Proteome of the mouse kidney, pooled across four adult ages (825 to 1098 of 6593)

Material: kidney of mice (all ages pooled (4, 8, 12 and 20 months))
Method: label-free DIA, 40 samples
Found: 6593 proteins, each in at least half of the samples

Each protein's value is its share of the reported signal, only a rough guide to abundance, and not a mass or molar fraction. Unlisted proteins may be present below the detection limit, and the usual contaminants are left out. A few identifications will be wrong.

Ugp2: 190 ppm; Chpt1: 190 ppm; Sntb2: 190 ppm; Serpinc1: 190 ppm; Fam162a: 190 ppm; Rab8a: 180 ppm; Scrn2: 180 ppm; Capzb: 180 ppm; Rpl29: 180 ppm; Coro1b: 180 ppm; Grpel1: 180 ppm; Echdc3: 180 ppm; Dmgdh: 180 ppm; Iqgap1: 180 ppm; Tubb2a: 180 ppm; Tomm20: 180 ppm; Fis1: 180 ppm; Acsm5: 180 ppm; Gldc: 180 ppm; Abhd11: 180 ppm; Dync1h1: 180 ppm; Nat8f3: 180 ppm; Ncl: 180 ppm; Ddx5: 180 ppm; Ctsh: 180 ppm; Snrpg: 180 ppm; Hibch: 180 ppm; Cct8: 180 ppm; Atad1: 180 ppm.
Rpl39: 180 ppm; C1qbp: 180 ppm; Mmut: 180 ppm; Tubb2b: 180 ppm; Nono: 180 ppm; Cbs: 180 ppm; Ap2a2: 180 ppm; Aadac: 180 ppm; Arpc5: 180 ppm; St13: 170 ppm; Gas2: 170 ppm; Acly: 170 ppm; Myo1c: 170 ppm; Tbca: 170 ppm; Rpl37a: 170 ppm; Fundc2: 170 ppm; Ddc: 170 ppm; G3bp1: 170 ppm; Slc25a1: 170 ppm; Akr1c18: 170 ppm; Cct4: 170 ppm; Ganab: 170 ppm; Kmo: 170 ppm; Clpp: 170 ppm; Kpnb1: 170 ppm; Romo1: 170 ppm; Tpt1: 170 ppm; Ighm: 170 ppm; Pacsin2: 170 ppm.
Cct6a: 170 ppm; Ddost: 170 ppm; Skp1: 170 ppm; Slc5a12: 170 ppm; Tmsb4x: 170 ppm; Scpep1: 170 ppm; Slc3a1: 170 ppm; Timm8a1: 170 ppm; Col18a1: 170 ppm; Crip2: 170 ppm; Ctsz: 170 ppm; Lamp1: 170 ppm; Surf4: 170 ppm; Gclc: 170 ppm; Stx7: 170 ppm; Copb2: 170 ppm; Cct5: 170 ppm; Naca: 170 ppm; Hnrnpc: 170 ppm; Cyp2a4: 170 ppm; Uap1l1: 170 ppm; Eif4a2: 170 ppm; Nceh1: 170 ppm; Arl6ip1: 170 ppm; Micos13: 170 ppm; Ahnak: 160 ppm; Cct7: 160 ppm; Rcc2: 160 ppm; Eif2s1: 160 ppm.
Tm9sf3: 160 ppm; Psmd6: 160 ppm; Oplah: 160 ppm; Cenpv: 160 ppm; Ptgr3: 160 ppm; Ppp2ca: 160 ppm; Pa2g4: 160 ppm; Shmt1: 160 ppm; Mtx1: 160 ppm; Fkbp8: 160 ppm; Epb41l3: 160 ppm; Mlec: 160 ppm; Aacs: 160 ppm; Dnaja2: 160 ppm; Actr1b: 160 ppm; Pfn2: 160 ppm; Tomm22: 160 ppm; Hnrnpa0: 160 ppm; Pdhx: 160 ppm; Ap1g1: 160 ppm; Pfkp: 160 ppm; Nfs1: 160 ppm; Mgst1: 160 ppm; Ralb: 160 ppm; Tardbp: 160 ppm; Clptm1: 160 ppm; Fat1: 160 ppm; Anxa7: 160 ppm; Hspa1b: 160 ppm.
Sec61a1: 160 ppm; Folr1: 160 ppm; Pck2: 160 ppm; Cryab: 160 ppm; Banf1: 160 ppm; Fermt2: 160 ppm; Psma6: 150 ppm; Dars1: 150 ppm; Pepd: 150 ppm; Cd151: 150 ppm; Tdrd3: 150 ppm; Snrpb/Snrpn: 150 ppm; Rab35: 150 ppm; Apeh: 150 ppm; Eif4b: 150 ppm; Vat1: 150 ppm; Gipc2: 150 ppm; Parva: 150 ppm; Apool: 150 ppm; Cd36: 150 ppm; Pgk2: 150 ppm; Acnat1: 150 ppm; Rpl38: 150 ppm; Atp6v1c1: 150 ppm; Slc5a8: 150 ppm; Mtx2: 150 ppm; Uchl1: 150 ppm; Tbc1d8b: 150 ppm; Fech: 150 ppm.
Gpd1l: 150 ppm; Atp6v1f: 150 ppm; Hnrnpm: 150 ppm; B2m: 150 ppm; Fmo2: 150 ppm; Txnrd2: 150 ppm; Cald1: 150 ppm; Lims1: 150 ppm; Fhl2: 150 ppm, detected in 39 of 40; Fam210a: 150 ppm; Snrpd2: 150 ppm; Ighg2b: 150 ppm; Uroc1: 150 ppm; Lad1: 150 ppm; Opa1: 150 ppm; Rplp1: 150 ppm; Psmb1: 150 ppm; R3hcc1l: 150 ppm; Tspo: 150 ppm; Snx12: 150 ppm; Tomm5: 150 ppm; Akr1c19: 140 ppm; Lin7c: 140 ppm; Elob: 140 ppm; Rab2a: 140 ppm; Hnrnpa1: 140 ppm; Cstb: 140 ppm; Fdx1: 140 ppm; Pgm3: 140 ppm.
Elavl1: 140 ppm; Lamp2: 140 ppm; Psma7: 140 ppm; Vps29: 140 ppm; Crat: 140 ppm; Psmb2: 140 ppm; Cfl2: 140 ppm; Arcn1: 140 ppm; Sar1b: 140 ppm; Snx2: 140 ppm; Gstt3: 140 ppm; Sec61b: 140 ppm; Ddx39b: 140 ppm; Metap2: 140 ppm; Ilk: 140 ppm; Copg1: 140 ppm; Vps26a: 140 ppm; Hspa4: 140 ppm; Tcp1: 140 ppm; Slc25a42: 140 ppm; Entpd5: 140 ppm; Pabpc1: 140 ppm; Snrpd3: 140 ppm; Copa: 140 ppm; Ugt3a1: 140 ppm; Afg3l2: 140 ppm; Ewsr1: 140 ppm; Psmb9: 140 ppm; Mpp1: 140 ppm.
Capns1: 140 ppm; Decr2: 140 ppm; Srsf2: 140 ppm; Stt3a: 140 ppm; Gcnt1: 140 ppm; Slc25a16: 140 ppm; Col6a3: 140 ppm; Ndufaf7: 140 ppm; Hras: 140 ppm; Dnaja3: 140 ppm; Mtch1: 140 ppm; Gpd2: 140 ppm; Ctsa: 140 ppm; Tmed10: 130 ppm; Arpc1a: 130 ppm; Xpnpep1: 130 ppm; Cltrn: 130 ppm; Arhgap1: 130 ppm; Hyou1: 130 ppm; Babam1: 130 ppm; Fggy: 130 ppm; Tmem33: 130 ppm; Tns2: 130 ppm; Lpp: 130 ppm; Nucb1: 130 ppm; Snrpe: 130 ppm; Tmod3: 130 ppm; Slc47a1: 130 ppm; Atp6v0c: 130 ppm.
Myl9: 130 ppm; Psmd7: 130 ppm; Nucks1: 130 ppm; Syncrip: 130 ppm; Cnbp: 130 ppm; Enpp3: 130 ppm; Rras2: 130 ppm; Atp6v1b1: 130 ppm; Ca14: 130 ppm; Rbmx: 130 ppm; Psmb5: 130 ppm; Gmpr: 130 ppm; Tfam: 130 ppm; Pgp: 130 ppm; Pitpnb: 130 ppm; Blvra: 130 ppm; Alad: 130 ppm; Tgm2: 130 ppm; Hm13: 130 ppm; Prxl2a: 130 ppm; Gsta2: 130 ppm; Psmd13: 130 ppm; Capg: 130 ppm; Tmem19: 130 ppm; Epb41: 130 ppm; Psma2: 130 ppm; Pafah1b1: 130 ppm; Ppp1cb: 130 ppm; Gcat: 130 ppm.
Txnl1: 130 ppm; Ptma: 130 ppm; Ctnnb1: 130 ppm; Ufm1: 130 ppm; Fam151a: 130 ppm; Rdh16f2: 130 ppm; Acss2: 130 ppm; Mapk1: 120 ppm; Mtnd5: 120 ppm; Grn: 120 ppm; Blvrb: 120 ppm; Acot2: 120 ppm; As3mt: 120 ppm.